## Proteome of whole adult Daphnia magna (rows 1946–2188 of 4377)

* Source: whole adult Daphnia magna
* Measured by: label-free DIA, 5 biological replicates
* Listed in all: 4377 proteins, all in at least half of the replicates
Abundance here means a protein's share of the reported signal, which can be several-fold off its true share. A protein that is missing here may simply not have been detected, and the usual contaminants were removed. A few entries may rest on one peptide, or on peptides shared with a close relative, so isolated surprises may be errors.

rank,symbol,accession,protein,share (ppm),seen_in
1946,EOG090X0IT3,A0A0P5G051,EOG090X0IT3,43,5/5
1947,APZ42_025596,A0A162EEZ3,Ubiquitin carboxyl-terminal hydrolase FAF-X,43,5/5
1948,APZ42_016044,A0A162NKB9,ATP-dependent RNA helicase DDX1,43,5/5
1949,APZ42_030438,A0A164NRP5,Maltase A6,43,5/5
1950,APZ42_033109,A0A164LDF1,Uncharacterized protein,43,5/5
1951,APZ42_019065,A0A0P4WQ01,Glyoxylate reductase 1 homolog,43,5/5
1952,APZ42_015974,A0A162NGR6,"ABC transporter, subfamily ABCB/MDR",43,5/5
1953,APZ42_001841,A0A164IPQ6,cGMP-dependent protein kinase,43,5/5
1954,APZ42_012141,A0A162S4R4,UNC93 protein,43,5/5
1955,APZ42_020733,A0A162CCC4,Claudin domain-containing protein,43,5/5
1956,APZ42_023821,A0A162DFR4,Ubiquitin carboxyl-terminal hydrolase,43,5/5
1957,APZ42_011038,A0A162D070,CUB domain-containing protein,43,5/5
1958,APZ42_007412,A0A164FB39,TGc domain-containing protein,43,5/5
1959,APZ42_017099,A0A165A113,CHK domain-containing protein,43,5/5
1960,APZ42_011328,A0A0P5DQE9,Tubulin alpha chain,43,5/5
1961,APZ42_023439,A0A0N8CUF5,Calcium/calmodulin-dependent protein kinase type,43,5/5
1962,APZ42_029392,A0A164PJ20,Uncharacterized protein,43,5/5
1963,APZ42_001425,A0A0P5L3W8,Signal transducer and activator of transcription,43,5/5
1964,APZ42_015627,A0A162NRL4,Reverse transcriptase domain-containing protein,43,5/5
1965,APZ42_020791,A0A164XEN7,Kynurenine 3-monooxygenase,43,5/5
1966,APZ42_023946,A0A0P5XQG4,Cathepsin-l cysteine peptidase,43,5/5
1967,APZ42_028005,A0A162D7W8,Uncharacterized protein,43,5/5
1968,APZ42_023952,A0A164UB27,"Protein PTCD3, mitochondrial",42,5/5
1969,APZ42_031295,A0A164MYH3,Chromobox protein,42,5/5
1970,APZ42_020501,A0A0P5Z862,UBX domain-containing protein,42,5/5
1971,APZ42_027020,A0A164RS77,Cold shock domain-containing protein,42,5/5
1972,APZ42_019897,A0A0P5ZKR3,Midline fasciclin,42,5/5
1973,APZ42_024196,A0A162DGF1,Uncharacterized protein,42,5/5
1974,EOG090X0AIN,A0A0P5G426,Peroxisome assembly protein 12,42,3/5
1975,APZ42_022749,A0A164VS30,Chromobox protein 5-like protein,42,5/5
1976,APZ42_023871,A0A164U8Z5,Pumilio domain-containing protein,42,5/5
1977,APZ42_029390,A0A0N8BB85,Cuticle protein,42,5/5
1978,APZ42_014602,A0A0P5PJG6,Threonine synthase-like 2,42,5/5
1979,APZ42_026100,A0A164SH99,Phosphorylase b kinase regulatory subunit,42,5/5
1980,APZ42_020153,A0A164Y1P1,V-type proton ATPase subunit D 1,42,5/5
1981,APZ42_016751,A0A165A5H7,Acyl-coenzyme A oxidase,42,5/5
1982,APZ42_012157,A0A162S4P8,VWFD domain-containing protein,42,5/5
1983,EOG090X0DLH,A0A0P6F0K2,ADP-ribosylation factor protein 8B-A,42,5/5
1984,APZ42_016659,A0A0P5PEG7,U2 snRNP auxiliary factor large subunit,42,5/5
1985,APZ42_027337,A0A164RH87,Heterogeneous nuclear ribonucleoprotein K,42,5/5
1986,APZ42_020565,A0A164X8T1,Transducin beta 2 protein,42,5/5
1987,APZ42_013209,A0A0P5T622,Serine palmitoyltransferase 1,42,5/5
1988,APZ42_033070,A0A0N8DF35,Mitochondrial import inner membrane translocase subunit TIM44,42,5/5
1989,APZ42_026502,A0A164S9X2,GTP-binding protein Rheb,42,5/5
1990,APZ42_032613,A0A0P5ST08,Replication protein A 14 kDa subunit,42,5/5
1991,APZ42_000684,A0A164JGH5,"ABC transporter, subfamily ABCB/MDR",42,5/5
1992,APZ42_027427,A0A164RKJ2,"Succinate dehydrogenase assembly factor 4, mitochondrial",42,5/5
1993,APZ42_007349,A0A164FCE0,Uncharacterized protein,42,5/5
1994,APZ42_009463,A0A164DZY0,Septin-type G domain-containing protein,42,5/5
1995,APZ42_011179,A0A162T1K5,Reticulocalbin-2,42,5/5
1996,APZ42_031953,A0A0P5WAY6,Endoplasmic reticulum lectin,42,5/5
1997,APZ42_013272,A0A162R114,ATP-binding cassette sub-family F member 3,42,5/5
1998,EOG090X0CGE,A0A4Y7MGC1,ER membrane protein complex subunit 2,42,5/5
1999,APZ42_024402,A0A164U2A9,Sphingomyelin phosphodiesterase,42,5/5
2000,EOG090X01OH,A0A4Y7MHS3,protein O-GlcNAcase,42,5/5
2001,APZ42_023901,A0A0P5DP87,Glycerol-3-phosphate acyltransferase,42,5/5
2002,APZ42_020563,A0A0P5X7K4,c-Myc-binding protein,42,5/5
2003,APZ42_019900,A0A164XUR5,ATP-dependent dihydroxyacetone kinase,41,5/5
2004,APZ42_020056,A0A0P5BAW2,Cral/trio domain-containing protein,41,5/5
2005,APZ42_022589,A0A162C7M1,Uncharacterized protein,41,4/5
2006,APZ42_014310,A0A162Q6L5,Dihydrofolate reductase,41,5/5
2007,APZ42_033127,A0A0P5YUL3,Chorion peroxidase,41,5/5
2008,APZ42_033076,A0A0P5XZ50,Glutathione S-transferase omega-2,41,5/5
2009,APZ42_014226,A0A162Q6J8,Cysteine and histidine-rich domain-containing protein 1,41,5/5
2010,APZ42_024600,A0A164TWN8,Peroxidasin,41,5/5
2011,APZ42_013604,A0A0P5FHP0,DNA-directed RNA polymerase I subunit RPA43,41,5/5
2012,APZ42_011963,A0A162SBR5,Putative Xanthine dehydrogenase,41,5/5
2013,EOG090X0EF4,A0A162PB75,Charged multivesicular body protein 3,41,5/5
2014,APZ42_016048,A0A0P5YWK6,Inositol monophosphatase,41,5/5
2015,APZ42_015469,A0A162PI13,Uncharacterized protein,41,5/5
2016,APZ42_012244,A0A162S9T6,Renalase,41,5/5
2017,APZ42_020163,A0A164Y1I4,Synapse-associated protein 1,41,5/5
2018,APZ42_011500,A0A162SPI3,Putative Multiple coagulation factor deficiency protein 2,41,5/5
2019,APZ42_026323,A0A0P5Z0R9,"ATP-binding cassette sub-family B member 6, mitochondrial",41,5/5
2020,APZ42_023823,A0A0P5ZV11,Ubiquinone biosynthesis protein,41,5/5
2021,APZ42_012468,A0A162RUF0,Chromobox protein,41,5/5
2022,APZ42_025038,A0A0P5ZIC3,"5-demethoxyubiquinone hydroxylase, mitochondrial",41,5/5
2023,APZ42_017100,A0A165A130,CHK domain-containing protein,41,5/5
2024,APZ42_016042,A0A0P5XD37,Protein hook,41,5/5
2025,APZ42_028283,A0A0P5ZB52,Ubiquitin-like modifier-activating enzyme 5,41,5/5
2026,APZ42_018233,A0A164ZAE2,C1q domain-containing protein,41,5/5
2027,APZ42_022615,A0A0P5N9N7,Uncharacterized protein,41,5/5
2028,APZ42_020317,A0A0P5Z247,EF-hand domain-containing protein,41,5/5
2029,APZ42_027341,A0A164RHL7,Stimulator of interferon genes protein,41,5/5
2030,APZ42_020551,A0A164X841,Uncharacterized protein,41,5/5
2031,APZ42_023902,A0A164UAD1,Developmentally-regulated GTP-binding protein 2,41,5/5
2032,APZ42_026248,A0A0N8CHP3,Aldose 1-epimerase,41,5/5
2033,APZ42_032772,A0A164LVU6,Putative Nuclear receptor subfamily 4 group A member 3,40,5/5
2034,APZ42_011667,A0A0P5W8E9,Methionine aminopeptidase 2,40,5/5
2035,APZ42_004025,A0A164HAP5,CCHC-type domain-containing protein,40,5/5
2036,APZ42_013310,A0A0P5YK14,Stromal membrane-associated 1 protein,40,5/5
2037,APZ42_026443,A0A164S892,NRF domain-containing protein,40,5/5
2038,APZ42_002175,A0A164IGE8,Uncharacterized protein,40,4/5
2039,APZ42_019236,A0A0P5EAF3,28S ribosomal protein S22,40,5/5
2040,APZ42_026922,A0A162DA16,Coronin,40,5/5
2041,APZ42_025519,A0A0P5SM03,5-hydroxyisourate hydrolase,40,5/5
2042,APZ42_026612,A0A0N8DFD6,Amine oxidase,40,5/5
2043,APZ42_019397,A0A0P5CZ12,Myosin-IA,40,5/5
2044,APZ42_021643,A0A0P5Y8Q8,Splicing factor 3A subunit,40,5/5
2045,APZ42_016634,A0A165ABG3,Peptidyl-prolyl cis-trans isomerase,40,5/5
2046,APZ42_004211,A0A162F0U5,Uncharacterized protein,40,5/5
2047,APZ42_027645,A0A164R695,Putative Zormin,40,5/5
2048,APZ42_016921,A0A165A8V7,Pre-mRNA-splicing factor SPF27,40,5/5
2049,APZ42_017337,A0A162CK09,Uncharacterized protein,40,5/5
2050,APZ42_017398,A0A164ZUS4,"Putative Medium-chain specific acyl-CoA dehydrogenase, mitochondrial",40,5/5
2051,APZ42_033264,A0A0P5KDY1,Late endosomal/lysosomal adaptor and MAPK and MTOR activator 1,40,5/5
2052,APZ42_017023,A0A165AAK9,Spindly,40,5/5
2053,APZ42_007866,A0A164F1D3,Uncharacterized protein,40,4/5
2054,APZ42_023674,A0A0N8BSC3,"Cysteine desulfurase, mitochondrial",40,5/5
2055,APZ42_014248,A0A0P5ZIH4,Ras-related protein Rab-35,40,5/5
2056,APZ42_014983,A0A162P386,Putative MACRO domain-containing protein 2,40,5/5
2057,APZ42_016160,A0A0P5BAQ3,Calcium/calmodulin-dependent protein kinase kinase,40,5/5
2058,APZ42_011684,A0A162SX03,cAMP-dependent protein kinase type II regulatory subunit,40,5/5
2059,APZ42_010986,A0A162T7B7,Transposable element P transposase,40,5/5
2060,APZ42_018524,A0A0P5LPC0,Protein wntless,40,5/5
2061,APZ42_022868,A0A0P4YV62,Uncharacterized protein,39,5/5
2062,APZ42_011341,A0A162SL05,Septin,39,5/5
2063,APZ42_017318,A0A164ZU73,Salivary gland secretion,39,3/5
2064,APZ42_023746,A0A164U4B0,Glutaminase,39,5/5
2065,APZ42_032460,A0A0N8AI66,Golgi phosphoprotein 3,39,5/5
2066,APZ42_012419,A0A162RU48,TLD domain-containing protein 1,39,5/5
2067,APZ42_011588,A0A162SU01,"Presequence protease, mitochondrial",39,5/5
2068,APZ42_024254,A0A164UMB7,Oligopeptidase A,39,5/5
2069,APZ42_013946,A0A0P5HZN3,Ammonium transporter Rh type C,39,5/5
2070,APZ42_016250,A0A0P5JE47,Eukaryotic translation initiation factor 4E transporter,39,5/5
2071,APZ42_024866,A0A164TMG9,Chitin-binding type-4 domain-containing protein,39,5/5
2072,EOG090X04DO,A0A164MVH1,COP9 signalosome complex subunit 2,39,5/5
2073,APZ42_011146,A0A0N8DC65,Small nuclear ribonucleoprotein Sm D1,39,5/5
2074,APZ42_027164,A0A164RBZ9,Putative Proto-oncogene C-Rel,39,5/5
2075,APZ42_026634,A0A0P4Y2W4,Bis(5'-nucleosyl)-tetraphosphatase [asymmetrical],39,5/5
2076,APZ42_034310,A0A164K8P9,PRA1 family protein,39,5/5
2077,APZ42_015307,A0A162PCS8,G protein-coupled receptor kinase,39,5/5
2078,APZ42_016872,A0A165A7U1,Putative 5'-AMP-activated protein kinase subunit gamma-2,39,5/5
2079,APZ42_017014,A0A0P5XTC6,Catenin alpha,39,5/5
2080,APZ42_032737,A0A164LU15,Breast carcinoma-amplified sequence 3,39,5/5
2081,APZ42_021389,A0A162CAF0,GRIP domain-containing protein,39,5/5
2082,APZ42_032226,A0A164M5P7,Annexin,39,5/5
2083,APZ42_030509,A0A164NKZ8,BSD domain-containing protein,39,5/5
2084,APZ42_022367,A0A164VG20,Putative Cytochrome P450 4aa1,39,5/5
2085,APZ42_012093,A0A0P5ZDC7,DNA-directed RNA polymerase II subunit RPB3,39,5/5
2086,APZ42_003389,A0A164HK82,Spaetzle domain-containing protein,39,5/5
2087,APZ42_024479,A0A164U0J7,Uncharacterized protein,39,5/5
2088,APZ42_019196,A0A0P5TP06,Acidic mammalian chitinase,39,5/5
2089,APZ42_025364,A0A164T5C7,Asparagine-linked glycosylation protein 6 homolog,39,5/5
2090,APZ42_026097,A0A0N7ZUX1,"ABC transporter, subfamily D",39,5/5
2091,APZ42_015681,A0A162NRJ3,Methionyl-tRNA synthetase,39,5/5
2092,APZ42_027415,A0A0P5DP86,Argonaute-2,39,5/5
2093,APZ42_029135,A0A164PX54,Histone H2A,39,5/5
2094,APZ42_022232,A0A0P4ZIP0,U2 small nuclear ribonucleoprotein A,39,5/5
2095,APZ42_030565,A0A162D2V6,LIM domain and actin-binding protein,39,5/5
2096,APZ42_018787,A0A0P6A191,Putative Peritrophic matrix protein,39,5/5
2097,APZ42_013308,A0A162QX97,Putative Cystatin,38,5/5
2098,EOG090X0DYO,A0A162CZW7,Large ribosomal subunit protein mL44,38,5/5
2099,APZ42_033975,A0A164KJZ7,Asparaginase,38,5/5
2100,APZ42_015734,A0A162NPP4,Uncharacterized protein,38,5/5
2101,dhb3,Q9XTL1,2-domain hemoglobin,38,5/5
2102,APZ42_012380,A0A0P5X7K0,Importin subunit alpha,38,5/5
2103,EOG090X069M,A0A4Y7MNU3,"Alpha-1,3/1,6-mannosyltransferase ALG2",38,5/5
2104,EOG090X0JBP,A0A0P5Z1P3,Prefoldin subunit 4,38,5/5
2105,APZ42_029831,A0A164PA06,Long-chain-fatty-acid--CoA ligase 3,38,5/5
2106,APZ42_017143,A0A164ZPY2,C1q domain-containing protein,38,5/5
2107,APZ42_025790,A0A0P6I670,Alpha-aspartyl dipeptidase,38,5/5
2108,APZ42_019638,A0A164YCI5,Chorion peroxidase,38,5/5
2109,EOG090X0BIY,A0A0P5YGC1,Dolichyl-phosphate beta-glucosyltransferase,38,5/5
2110,APZ42_017210,A0A164ZQT0,Sulfotransferase family cytosolic 1B member,38,5/5
2111,APZ42_019608,A0A0P5JE47,Eukaryotic translation initiation factor 4E transporter,38,5/5
2112,APZ42_012929,A0A162RBY0,Vesicle-associated membrane protein 8,38,5/5
2113,APZ42_030439,A0A0P5DVI5,Ceramide synthase 2,38,5/5
2114,APZ42_029470,A0A0P5VXH0,Carbonyl reductase,38,5/5
2115,APZ42_031065,A0A164N681,Chitotriosidase-1,38,5/5
2116,APZ42_021500,A0A0P6AJS1,Corrinoid adenosyltransferase,38,5/5
2117,APZ42_028624,A0A164Q7Z0,Serine/threonine-protein phosphatase,38,5/5
2118,APZ42_015984,A0A162NIV2,Inactive hydroxysteroid dehydrogenase protein 1,38,5/5
2119,APZ42_033729,A0A164KV13,Glyco_transf_20 domain-containing protein,38,5/5
2120,APZ42_014479,A0A0N8BE93,Chemosensory protein,37,5/5
2121,APZ42_016778,A0A0P5Z296,Coiled-coil-helix-coiled-coil-helix domain-containing protein,37,5/5
2122,EOG090X00QE,A0A4Y7MLZ6,EOG090X00QE,37,5/5
2123,APZ42_033003,A0A164LHQ9,VWFA domain-containing protein,37,5/5
2124,APZ42_021171,A0A164X2C0,Putative Transmembrane protease serine 7,37,3/5
2125,APZ42_021542,A0A164WKM8,Peptidyl-prolyl cis-trans isomerase 1,37,5/5
2126,EOG090X0I05,A0A4Y7MMY8,Mitochondrial import inner membrane translocase subunit Tim21,37,5/5
2127,APZ42_026239,A0A162DB86,Caspase Dronc,37,5/5
2128,APZ42_011335,A0A162CZ09,Anoctamin,37,5/5
2129,APZ42_018461,A0A162CHE4,C3 and PZP alpha-2-macroglobulin domain-containing protein 8,37,5/5
2130,APZ42_017213,A0A164ZRB3,DUF4789 domain-containing protein,37,4/5
2131,APZ42_030786,A0A164ND07,VIT domain-containing protein,37,5/5
2132,APZ42_030819,A0A164ND68,Histone chaperone ASF1A,37,4/5
2133,APZ42_016629,A0A165ABJ4,zf-3CxxC domain-containing protein,37,5/5
2134,APZ42_018207,A0A162DJ61,Thioredoxin domain-containing protein,37,5/5
2135,APZ42_024152,A0A0N7ZGQ4,Uncharacterized protein,37,4/5
2136,APZ42_018401,A0A0P6GZT6,Acetyl-coenzyme A synthetase,37,5/5
2137,APZ42_026819,A0A164RYU0,Molybdopterin molybdenumtransferase,37,5/5
2138,APZ42_003572,A0A164HGH8,Sulfiredoxin,37,5/5
2139,APZ42_028621,A0A164Q931,MFS-type transporter SLC18B1,37,4/5
2140,APZ42_020924,A0A164X3F7,Translation initiation factor eIF-2B subunit delta,37,5/5
2141,APZ42_027885,A0A164QZJ7,Putative Serine/arginine-rich splicing factor 3,37,5/5
2142,APZ42_022375,A0A164VGL6,N-acetylgalactosamine kinase,37,5/5
2143,APZ42_012271,A0A0N8E7F5,Serine-threonine kinase receptor-associated protein,37,5/5
2144,APZ42_021780,A0A164WCC5,N(4)-(beta-N-acetylglucosaminyl)-L-asparaginase,37,5/5
2145,APZ42_015345,A0A162PEU0,Charged multivesicular body protein 4B,37,5/5
2146,APZ42_022983,A0A164VCS3,Phosphatidate phosphatase,37,5/5
2147,APZ42_014954,A0A162P1R3,Argininosuccinate synthase,37,5/5
2148,APZ42_028788,A0A0P5ZDY5,Prolyl 3-hydroxylase,37,5/5
2149,APZ42_012646,A0A162RLP1,Methyltransf_21 domain-containing protein,37,5/5
2150,APZ42_022572,A0A164VM48,Putative Ribosome biogenesis protein RLP24,37,5/5
2151,APZ42_016110,A0A0N8C4I4,Serine threonine-protein kinase,37,5/5
2152,APZ42_034301,A0A164K8P2,Glutaminyl-peptide cyclotransferase,36,5/5
2153,APZ42_024009,A0A164UE43,Transcription initiation factor TFIID 150 kDa subunit,36,5/5
2154,APZ42_008115,A0A164EV56,Hydrolase_2 domain-containing protein,36,5/5
2155,APZ42_024504,A0A164TWV8,"Putative Medium-chain specific acyl-CoA dehydrogenase, mitochondrial",36,4/5
2156,APZ42_019807,A0A164XRA1,Ethanol sensitive with low memory,36,5/5
2157,APZ42_032458,A0A0P5KHR5,Mitochondrial ornithine transporter,36,5/5
2158,APZ42_012656,A0A0N8D2Z8,Ectonucleoside triphosphate diphosphohydrolase,36,5/5
2159,APZ42_034055,A0A0P5ZQF6,Eukaryotic translation initiation factor 3 subunit D-like protein,36,5/5
2160,APZ42_011583,A0A162SU77,Serine Protease K12H4.7,36,5/5
2161,APZ42_022760,A0A164VRN4,RNA (guanine-9-)-methyltransferase domain-containing protein 1,36,5/5
2162,APZ42_020015,A0A164XWR2,Glutathione transferase,36,5/5
2163,APZ42_018480,A0A162CQK3,Mitochondrial nucleoid factor 1,36,5/5
2164,APZ42_002558,A0A164I6Y6,Regucalcin-like protein,36,5/5
2165,APZ42_013655,A0A162QQM7,Casein kinase I,36,5/5
2166,APZ42_025807,A0A162EEN0,Vacuolar protein sorting-associated protein 29,36,5/5
2167,APZ42_022053,A0A162C8N0,Intron-binding protein aquarius,36,5/5
2168,APZ42_011847,A0A0N8CHS5,ADP-ribosylation factor GTPase-activating protein,36,5/5
2169,EOG090X0JCO,A0A4Y7MI78,Large ribosomal subunit protein mL62,36,5/5
2170,APZ42_015929,A0A162NGK6,Type I protein arginine methyltransferase,36,5/5
2171,APZ42_029100,A0A164PXH1,Dynactin subunit 3,36,5/5
2172,APZ42_012134,A0A0P5X902,Neurotactin,36,5/5
2173,APZ42_033094,A0A164LDS2,Spectrin beta chain-like protein,36,5/5
2174,APZ42_030507,A0A164NK31,Pre-mRNA-splicing factor ATP-dependent RNA Helicase DHX15,36,5/5
2175,APZ42_033288,A0A164L7Y3,Protein quaking,36,5/5
2176,APZ42_028070,A0A0P5D6U6,Carnitine O-palmitoyltransferase,36,5/5
2177,EOG090X0AAB,A0A0N8CCL9,tRNA (adenine(58)-N(1))-methyltransferase non-catalytic subunit TRM6,36,5/5
2178,APZ42_032695,A0A0P5W7E6,Putative Hml,36,5/5
2179,APZ42_011769,A0A162SZC2,Guanine nucleotide-binding protein G(O) subunit alpha 1,35,5/5
2180,APZ42_011354,A0A0P5DWE1,"Ubiquinone biosynthesis O-methyltransferase, mitochondrial",35,5/5
2181,APZ42_029815,A0A164PBY7,Phenazine biosynthesis domain-containing-like protein,35,5/5
2182,APZ42_021327,A0A0P5Z1G9,Fibronectin type III domain-containing protein 3B,35,5/5
2183,APZ42_018750,A0A0P5M068,DNA primase small subunit,35,5/5
2184,APZ42_029448,A0A164PLJ0,Uncharacterized protein,35,4/5
2185,APZ42_034018,A0A164KIL2,Alpha-dystroglycan,35,5/5
2186,APZ42_015545,A0A0P6E5K6,Dynamin-1-like protein,35,5/5
2187,APZ42_013550,A0A162QLX9,Ran-binding protein 17,35,5/5
2188,APZ42_016749,A0A165A4R9,Cold shock domain-containing protein E1,35,5/5